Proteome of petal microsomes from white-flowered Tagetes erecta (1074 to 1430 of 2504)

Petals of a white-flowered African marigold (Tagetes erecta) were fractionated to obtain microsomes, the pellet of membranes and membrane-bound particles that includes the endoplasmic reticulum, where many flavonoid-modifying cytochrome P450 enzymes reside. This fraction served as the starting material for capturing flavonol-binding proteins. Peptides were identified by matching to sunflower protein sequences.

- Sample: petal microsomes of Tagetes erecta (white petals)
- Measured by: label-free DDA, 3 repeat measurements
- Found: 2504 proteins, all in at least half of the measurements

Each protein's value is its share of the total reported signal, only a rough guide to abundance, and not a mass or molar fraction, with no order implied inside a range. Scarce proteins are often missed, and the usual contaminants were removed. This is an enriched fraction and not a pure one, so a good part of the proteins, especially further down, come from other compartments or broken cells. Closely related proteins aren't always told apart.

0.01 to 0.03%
LOC110864297 (aminoacylase-1); LOC110864626 (protein TRIGALACTOSYLDIACYLGLYCEROL 4, chloroplastic-like); LOC110864912 (guanine nucleotide exchange factor SPIKE 1-like); LOC110864991 (plastoglobulin-1, chloroplastic); LOC110865087 (UDP-sulfoquinovose synthase, chloroplastic); LOC110865101 (uncharacterized protein LOC110865101); LOC110865277 (delta(12) fatty acid desaturase DES8.11-like); LOC110865522 (ras-related protein Rab2BV-like); LOC110866810 (aquaporin PIP2-4-like); LOC110868345 (phenylalanine ammonia-lyase-like); LOC110868352 (ADP,ATP carrier protein 1, mitochondrial-like); LOC110868356 (aldehyde dehydrogenase family 3 member F1-like); LOC110868371 (protein IQ-DOMAIN 1-like); LOC110868471 (formate--tetrahydrofolate ligase); LOC110868829 (ER membrane protein complex subunit 4-like); LOC110868917 (LIM domain-containing protein WLIM2b); LOC110869009 (tetrahydrocannabinolic acid synthase-like); LOC110869119 (ran-binding protein 1 homolog a-like); LOC110869205 (uncharacterized protein LOC110869205); LOC110871436 (ABC transporter C family member 5); LOC110871712 (3-hydroxyisobutyryl-CoA hydrolase-like protein 5); LOC110872112 (GDT1-like protein 4).
LOC110872229 (alcohol dehydrogenase-like 7); LOC110872313 (UDP-rhamnose/UDP-galactose transporter 2-like); LOC110872468 (endoplasmic reticulum metallopeptidase 1); LOC110872958 (inositol phosphorylceramide glucuronosyltransferase 1); LOC110873131 (ABC transporter E family member 2); LOC110873168 (peroxisomal and mitochondrial division factor 2-like); LOC110873212 (probable methyltransferase PMT15); LOC110873247 (ubiquitin-activating enzyme E1 1-like); LOC110873517 (proteasome subunit beta type-4-like); LOC110873532 (farnesyl pyrophosphate synthase); LOC110873787 (potassium transporter 4); LOC110873927 (protein MITOFERRINLIKE 1, chloroplastic-like); LOC110876540 (linoleate 13S-lipoxygenase 2-1, chloroplastic-like); LOC110877045 (uncharacterized protein LOC110877045); LOC110877074 (histone H2A variant 1-like); LOC110877098 (profilin-2-like); LOC110877508 (NADPH--cytochrome P450 reductase-like); LOC110877570 (proteasome subunit beta type-4-like); LOC110877711 (uncharacterized protein At2g39795, mitochondrial-like); LOC110877771 (vacuole membrane protein KMS1 isoform X1); LOC110877780 (eukaryotic translation initiation factor 3 subunit A-like isoform X1); LOC110877903 (14-3-3 protein 10).
LOC110877988 (pre-mRNA-processing factor 19-like); LOC110878276 (NADPH--cytochrome P450 reductase-like); LOC110878774 (bifunctional aspartate aminotransferase and glutamate/aspartate-prephenate aminotransferase-like); LOC110878861 (uncharacterized protein LOC110878861); LOC110879022 (DEAD-box ATP-dependent RNA helicase 37-like); LOC110879206 (probable manganese-transporting ATPase PDR2); LOC110879455 (26S proteasome non-ATPase regulatory subunit 14 homolog); LOC110879793 (rac-like GTP-binding protein 3); LOC110879882 (ubiquitin-conjugating enzyme E2 variant 1D-like); LOC110879972 (protein BONZAI 1-like isoform X1); LOC110880452 (syntaxin-132-like); LOC110881556 (cell division control protein 48 homolog D); LOC110881735 (ABC transporter B family member 1-like); LOC110882511 (O-acyltransferase WSD1-like); LOC110883847 (cellulose synthase A catalytic subunit 2); LOC110883965 (chaperonin CPN60-2, mitochondrial-like); LOC110884045 (glutathione reductase, chloroplastic); LOC110884059 (protein ENHANCED DISEASE RESISTANCE 2-like isoform X1); LOC110884131 (small nuclear ribonucleoprotein SmD1a); LOC110884471 (protein TIC 56, chloroplastic); LOC110884960 (serine decarboxylase 1); LOC110885058 (cysteine synthase-like).
LOC110885292 (two pore calcium channel protein 1A); LOC110885370 (serine/threonine-protein kinase SRK2A-like); LOC110885574 (heavy metal-associated isoprenylated plant protein 26-like); LOC110885723 (uncharacterized protein LOC110885723); LOC110885974 (60S ribosomal protein L7-4); LOC110886208 (uncharacterized protein LOC110886208 isoform X1); LOC110886219 (serine/threonine-protein kinase HT1-like); LOC110886238 (IAA-amino acid hydrolase ILR1-like 4); LOC110886479 (aldehyde dehydrogenase family 7 member B4-like); LOC110886851 (dnaJ homolog subfamily C GRV2 isoform X1); LOC110886942 (uncharacterized protein LOC110886942); LOC110887012 (eukaryotic translation initiation factor 3 subunit K); LOC110889267 (calcium-transporting ATPase 2, plasma membrane-type-like isoform X1); LOC110889498 (long chain acyl-CoA synthetase 9, chloroplastic-like); LOC110889575 (3-ketoacyl-CoA synthase 5-like); LOC110889707 (dnaJ protein ERDJ3B-like); LOC110889745 (photosystem I chlorophyll a/b-binding protein 3-1, chloroplastic-like); LOC110889881 (acyl-coenzyme A oxidase 4, peroxisomal); LOC110890268 (oligopeptide transporter 3-like); LOC110890326 (alanine--tRNA ligase); LOC110890385 (protein AUXIN RESPONSE 4); LOC110890669 (probable tocopherol O-methyltransferase, chloroplastic).
LOC110893917 (pyrophosphate-energized vacuolar membrane proton pump 1); LOC110894002 (NADPH--cytochrome P450 reductase-like isoform X2); LOC110894103 (DExH-box ATP-dependent RNA helicase DExH12-like); LOC110894122 (threonine synthase, chloroplastic-like); LOC110894215 (IAA-amino acid hydrolase ILR1-like 4); LOC110894494 (auxin efflux carrier component 7-like); LOC110894585 (ras-related protein RHN1); LOC110894631 (probable ribose-5-phosphate isomerase 3, chloroplastic); LOC110894747 (small nuclear ribonucleoprotein SmD3b-like); LOC110895091 (AP-1 complex subunit mu-2); LOC110895268 (ATP-dependent zinc metalloprotease FTSH 10, mitochondrial-like); LOC110897341 (uncharacterized protein LOC110897341); LOC110898421 (AP-4 complex subunit mu); LOC110898422 (protein RETICULATA-RELATED 4, chloroplastic-like); LOC110898473 (V-type proton ATPase subunit a1-like); LOC110898486 (NADP-dependent malic enzyme-like isoform X1); LOC110899227 (60S ribosomal protein L13-1-like); LOC110899589 (aquaporin PIP1-3-like); LOC110899610 (lysophospholipid acyltransferase 1-like); LOC110899640 (hsp70-Hsp90 organizing protein 3-like); LOC110899902 (probable methyltransferase PMT3); LOC110899965 (probable methyltransferase PMT3).
LOC110900157 (ras-related protein RABD2c-like); LOC110900246 (polygalacturonate 4-alpha-galacturonosyltransferase-like); LOC110900380 (probable serine/threonine-protein kinase At5g41260); LOC110903655 (protein argonaute 4A-like isoform X1); LOC110903718 (gamma aminobutyrate transaminase 1, mitochondrial-like); LOC110903793 (protein NAP1 isoform X1); LOC110903846 (6-phosphogluconate dehydrogenase, decarboxylating 3); LOC110904022 (vacuolar protein sorting-associated protein 29); LOC110904484 (elongation factor 1-alpha-like); LOC110904543 (GDSL esterase/lipase At5g33370-like); LOC110904555 (dnaJ protein homolog); LOC110904575 (coatomer subunit beta'-2-like); LOC110904951 (26S proteasome non-ATPase regulatory subunit 8 homolog A-like); LOC110905072 (subtilisin-like protease SBT1.3); LOC110905142 (ABC transporter C family member 10-like isoform X1); LOC110907861 (beta-fructofuranosidase, soluble isoenzyme I-like, partial); LOC110908314 (eukaryotic translation initiation factor 3 subunit J-A-like); LOC110908364 (guanine nucleotide-binding protein subunit beta-like protein); LOC110908410 (phosphomethylethanolamine N-methyltransferase-like isoform X1); LOC110908513 (plastid-lipid-associated protein 6, chloroplastic); LOC110908585 (receptor-like kinase TMK4); LOC110909011 (uncharacterized protein LOC110909011).
LOC110909112 (14-3-3 protein 9 isoform X1); LOC110909158 (transmembrane 9 superfamily member 2-like); LOC110910447 (sorting and assembly machinery component 50 homolog B-like); LOC110910662 (cullin-associated NEDD8-dissociated protein 1); LOC110910665 (methionine S-methyltransferase); LOC110910947 (importin beta-like SAD2 isoform X1); LOC110911731 (katanin p60 ATPase-containing subunit A-like 2 isoform X1); LOC110911895 (T-complex protein 1 subunit zeta 1); LOC110912630 (phytochrome-associated serine/threonine-protein phosphatase); LOC110912850 (universal stress protein PHOS32-like, partial); LOC110913227 (branched-chain-amino-acid aminotransferase-like protein 2); LOC110914942 (enolase); LOC110914950 (glyceraldehyde-3-phosphate dehydrogenase, cytosolic); LOC110914954 (brefeldin A-inhibited guanine nucleotide-exchange protein 5-like); LOC110915197 (phosphoglucomutase, cytoplasmic); LOC110915288 (vam6/Vps39-like protein); LOC110915392 (D-3-phosphoglycerate dehydrogenase 1, chloroplastic-like); LOC110915453 (eukaryotic translation initiation factor 5A-like); LOC110915458 (dynamin-related protein 1E-like isoform X1); LOC110915462 (uncharacterized protein LOC110915462); LOC110915482 (rac-like GTP-binding protein ARAC1); LOC110916232 (H/ACA ribonucleoprotein complex subunit 4-like).
LOC110916486 (coatomer subunit alpha-1-like); LOC110916994 (elongation factor 1-gamma-like); LOC110917211 (3-phosphoshikimate 1-carboxyvinyltransferase 2); LOC110917237 (probable leucine-rich repeat receptor-like protein kinase IMK3); LOC110917325 (peroxisomal membrane protein PEX14); LOC110918132 (DEAD-box ATP-dependent RNA helicase 38); LOC110918283 (lon protease homolog 1, mitochondrial-like); LOC110918288 (cysteine synthase); LOC110918427 (peroxisomal (S)-2-hydroxy-acid oxidase GLO1-like); LOC110918898 (asparagine--tRNA ligase, cytoplasmic 1-like); LOC110920646 (translationally-controlled tumor protein homolog); LOC110920716 (mitochondrial carnitine/acylcarnitine carrier-like protein); LOC110920988 (probable serine/threonine-protein kinase At5g41260 isoform X1); LOC110921357 (14 kDa zinc-binding protein-like); LOC110921948 (serine carboxypeptidase-like 25); LOC110922323 (24-methylenesterol C-methyltransferase 2-like); LOC110923400 (putative clathrin assembly protein At2g25430); LOC110926037 (callose synthase 12-like); LOC110926214 (trafficking protein particle complex subunit 3-like); LOC110926428 (guanine nucleotide exchange factor SPIKE 1-like); LOC110926457 (14-3-3-like protein D isoform X1); LOC110928835 (diacylglycerol kinase 3-like).
LOC110928853 (transmembrane 9 superfamily member 1-like); LOC110928895 (probable protein phosphatase 2C 59); LOC110928963 (uncharacterized protein LOC110928963 isoform X1); LOC110929322 ((S)-coclaurine N-methyltransferase-like); LOC110929535 (isoflavone reductase-like protein); LOC110929612 (adenine phosphoribosyltransferase 1); LOC110929686 (aconitate hydratase, cytoplasmic); LOC110930015 (mediator of RNA polymerase II transcription subunit 14-like isoform X1); LOC110930023 (ISWI chromatin-remodeling complex ATPase CHR11 isoform X1); LOC110930029 (xyloglucan 6-xylosyltransferase 2-like); LOC110930112 (26S proteasome non-ATPase regulatory subunit 13 homolog B-like); LOC110930154 (protein ACTIVITY OF BC1 COMPLEX KINASE 1, chloroplastic); LOC110930340 (dnaJ homolog subfamily C member 2-like); LOC110930623 (protein EXPORTIN 1A); LOC110930625 (ATPase family AAA domain-containing protein 3-B-like); LOC110930658 (probable receptor-like protein kinase At5g18500); LOC110930747 (ATP-dependent Clp protease proteolytic subunit-related protein 4, chloroplastic-like); LOC110935510 (isopentenyl-diphosphate Delta-isomerase I-like); LOC110936106 (phototropin-1-like isoform X1); LOC110936191 (26S proteasome non-ATPase regulatory subunit 14 homolog); LOC110936368 (peptidyl-prolyl cis-trans isomerase CYP21-4-like); LOC110936549 (peptidyl-prolyl cis-trans isomerase FKBP62-like).
LOC110936556 (endoglucanase 25-like); LOC110936815 (protein PIR); LOC110936958 (GDSL esterase/lipase At5g45950-like); LOC110937000 (ABC transporter C family member 2-like); LOC110937280 (dammarenediol II synthase-like); LOC110937394 (coatomer subunit zeta-1-like); LOC110937495 (granule-bound starch synthase 1, chloroplastic/amyloplastic); LOC110937862 (protein MOR1); LOC110938184 (aconitate hydratase, cytoplasmic-like); LOC110938234 (sodium/proton antiporter 2-like); LOC110939586 (putative MO25-like protein At5g47540); LOC110940167 (diacylglycerol kinase 4-like isoform X1); LOC110940374 (UDP-glucuronate 4-epimerase 1-like); LOC110940510 (nucleosome assembly protein 1); LOC110940813 (quinone oxidoreductase-like protein 2 homolog); LOC110940823 (cysteine desulfurase 1, chloroplastic-like isoform X1); LOC110941347 (soluble inorganic pyrophosphatase 6, chloroplastic-like); LOC110941405 (stromal 70 kDa heat shock-related protein, chloroplastic-like); LOC110941586 (porphobilinogen deaminase, chloroplastic-like); LOC110941877 (CBS domain-containing protein CBSX6); LOC110941887 (protein RETICULATA-RELATED 2, chloroplastic-like); LOC110941971 (thioredoxin H-type-like).
LOC110942186 (photosystem II 10 kDa polypeptide, chloroplastic-like); LOC110942226 (exocyst complex component SEC8-like); LOC110942378 (phospho-2-dehydro-3-deoxyheptonate aldolase 1, chloroplastic-like); LOC110944999 (external alternative NAD(P)H-ubiquinone oxidoreductase B2, mitochondrial-like); rpl2 (ribosomal protein L2 (chloroplast)); TIC214 (Protein TIC 214).

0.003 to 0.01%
LOC110864246 (protein transport protein Sec24-like At3g07100 isoform X1); LOC110864324 (ATP-dependent Clp protease proteolytic subunit-related protein 2, chloroplastic-like); LOC110864527 (glycine cleavage system H protein, mitochondrial); LOC110864795 (bifunctional L-3-cyanoalanine synthase/cysteine synthase 1, mitochondrial); LOC110864805 (50S ribosomal protein L5, chloroplastic); LOC110865090 (translationally-controlled tumor protein homolog); LOC110865545 (plasma membrane ATPase 4-like); LOC110865663 (protein FATTY ACID EXPORT 3, chloroplastic-like isoform X1); LOC110865876 (protein bem46-like); LOC110867249 (probable calcium-binding protein CML20); LOC110867535 (adenosylhomocysteinase 1-like); LOC110867709 (uncharacterized protein At5g49945-like); LOC110868522 (isovaleryl-CoA dehydrogenase, mitochondrial-like); LOC110868785 (vacuolar protein sorting-associated protein 18 homolog); LOC110869091 (chaperone protein dnaJ 10-like); LOC110869270 (probable methyltransferase PMT15); LOC110871723 (phospholipid-transporting ATPase 3-like); LOC110872550 (ABC transporter B family member 6-like); LOC110873563 (ras-related protein RABH1b); LOC110877100 (glucan endo-1,3-beta-glucosidase 13); LOC110877298 (probable acyl-activating enzyme 16, chloroplastic); LOC110877387 (glutathione reductase, cytosolic-like); LOC110877659 (rhomboid-like protein 19); LOC110877803 (vacuolar protein-sorting-associated protein 33 homolog isoform X1); LOC110878606 (eukaryotic translation initiation factor 2 subunit gamma-like); LOC110879806 (pantothenate kinase 2).
LOC110879924 (2-Cys peroxiredoxin BAS1, chloroplastic-like); LOC110880157 (ABC transporter G family member 35-like); LOC110880207 (serine/threonine protein phosphatase 2A 55 kDa regulatory subunit B beta isoform-like isoform X1); LOC110884299 (ATP-dependent Clp protease proteolytic subunit 5, chloroplastic-like); LOC110884308 (uncharacterized protein LOC110884308); LOC110884435 (2,3-bisphosphoglycerate-independent phosphoglycerate mutase-like); LOC110884491 (vesicle-associated membrane protein 722-like); LOC110884522 (receptor-like protein kinase FERONIA); LOC110884717 (transmembrane protein 87A); LOC110885112 (5'-methylthioadenosine/S-adenosylhomocysteine nucleosidase 2-like); LOC110885586 (glycerol-3-phosphate 2-O-acyltransferase 6-like); LOC110886136 (uncharacterized protein LOC110886136); LOC110886426 (pectinesterase-like); LOC110886647 (ATPase 8, plasma membrane-type-like isoform X1); LOC110886920 (uncharacterized protein LOC110886920 isoform X1); LOC110886932 (hexokinase-1); LOC110889640 (protochlorophyllide reductase-like); LOC110890012 (tryptophan--tRNA ligase, cytoplasmic-like); LOC110890364 (leucine--tRNA ligase, cytoplasmic-like); LOC110890568 (GTP-binding protein SAR1A-like); LOC110890708 (protein transport protein Sec61 subunit alpha-like); LOC110890720 (probable voltage-gated potassium channel subunit beta); LOC110891091 (ABC transporter G family member 22); LOC110891291 (ABC transporter B family member 1-like); LOC110893975 (protein TSS); LOC110894052 (eukaryotic translation initiation factor 3 subunit C-like).
LOC110894562 (uncharacterized protein LOC110894562); LOC110895706 (methionine aminopeptidase 2B); LOC110897523 (peroxisomal (S)-2-hydroxy-acid oxidase GLO1-like); LOC110897727 (ATP-dependent zinc metalloprotease FTSH 11, chloroplastic/mitochondrial-like isoform X2); LOC110897786 (aldehyde dehydrogenase 22A1); LOC110898085 (60S acidic ribosomal protein P2-like); LOC110898257 (protein GPR107-like); LOC110898379 (protein SHOOT GRAVITROPISM 6 isoform X1); LOC110898558 (hydroxyproline O-arabinosyltransferase 1); LOC110898567 (ER membrane protein complex subunit 7 homolog isoform X1); LOC110899005 (calcineurin B-like protein 3); LOC110899321 (probable receptor-like protein kinase At2g23200); LOC110900060 (pectinesterase 2-like); LOC110902997 (AAA-ATPase At3g28580-like); LOC110903697 (alanine--glyoxylate aminotransferase 2 homolog 1, mitochondrial-like); LOC110904439 (ankyrin repeat domain-containing protein 13C); LOC110904739 (glucan endo-1,3-beta-glucosidase-like); LOC110904814 (uncharacterized protein LOC110904814); LOC110904976 (ABC transporter G family member 6-like); LOC110908055 (probable serine/threonine-protein kinase At4g35230); LOC110908733 (vesicle-associated membrane protein 714); LOC110908878 (phosphoglucomutase, chloroplastic isoform X1); LOC110909341 (ras-related protein Rab11D-like); LOC110910965 (putative amidase C869.01); LOC110911342 (pyruvate dehydrogenase E1 component subunit alpha, mitochondrial-like isoform X1); LOC110911441 (ubiquitin receptor RAD23d-like).
LOC110911691 (dynamin-related protein 1C-like); LOC110911781 (ABC transporter C family member 2-like); LOC110911929 (rhodanese-like domain-containing protein 11, chloroplastic isoform X1); LOC110912024 (ras-related protein RABC1-like); LOC110912658 (photosystem I chlorophyll a/b-binding protein 3-1, chloroplastic); LOC110914975 (N-terminal acetyltransferase A complex auxiliary subunit NAA15-like isoform X1); LOC110915115 (probable methyltransferase PMT2); LOC110915154 (probable serine/threonine-protein kinase At4g35230); LOC110915568 (chlorophyll a-b binding protein CP24 10A, chloroplastic-like); LOC110916419 (histone H2A.1-like); LOC110920625 (serine hydroxymethyltransferase 3, chloroplastic-like); LOC110920678 (probable alpha,alpha-trehalose-phosphate synthase); LOC110920936 (biotin carboxylase 2, chloroplastic); LOC110921839 (uncharacterized protein LOC110921839); LOC110922766 (uncharacterized protein ycf39); LOC110923124 (pyruvate kinase, cytosolic isozyme); LOC110924399 (S-adenosylmethionine synthase 3); LOC110925672 (lipoamide acyltransferase component of branched-chain alpha-keto acid dehydrogenase complex, mitochondrial); LOC110925995 (probable xyloglucan endotransglucosylase/hydrolase protein B); LOC110926183 (external alternative NAD(P)H-ubiquinone oxidoreductase B1, mitochondrial-like isoform X1); LOC110926370 (protein CASP); LOC110927360 (chaperonin CPN60-2, mitochondrial-like); LOC110928562 (peroxisomal fatty acid beta-oxidation multifunctional protein AIM1-like isoform X1); LOC110928977 (chlorophyll a-b binding protein CP24 10A, chloroplastic); LOC110929455 (cyprosin-like); LOC110929709 (EH domain-containing protein 1).
LOC110930026 (probable prolyl 4-hydroxylase 4); LOC110930059 (plastidic ATP/ADP-transporter-like); LOC110930250 (beta-Amyrin Synthase 1-like); LOC110930739 (calcineurin B-like protein 9 isoform X2); LOC110930754 (ras-related protein RABD2c); LOC110930774 (squamous cell carcinoma antigen recognized by T-cells 3); LOC110935450 (transmembrane protein 87A); LOC110935535 (beta-glucosidase 18-like isoform X1); LOC110935821 (reticulocalbin-2-like); LOC110936276 (uncharacterized protein LOC110936276); LOC110936510 (ras-related protein RABA5b-like); LOC110937208 (SH3 domain-containing protein 3); LOC110937331 (bifunctional 3-dehydroquinate dehydratase/shikimate dehydrogenase, chloroplastic-like); LOC110937460 (probable UDP-arabinose 4-epimerase 2 isoform X2); LOC110937689 (probable methyltransferase PMT13); LOC110939767 (sugar carrier protein C-like); LOC110940033 (vesicle-associated membrane protein 711-like); LOC110940605 (omega-hydroxypalmitate O-feruloyl transferase isoform X1); LOC110940865 (glyceraldehyde-3-phosphate dehydrogenase B, chloroplastic); LOC110940866 (uncharacterized protein LOC110940866 isoform X1); LOC110940935 (cytochrome P450 71A8-like); LOC110941474 (30S ribosomal protein S9, chloroplastic); LOC110941703 (uncharacterized protein LOC110941703); LOC110941945 (enolase 1, chloroplastic); LOC110942113 (40S ribosomal protein S8-like); LOC110942295 (dnaJ protein homolog).
ycf4 (Photosystem I assembly protein Ycf4).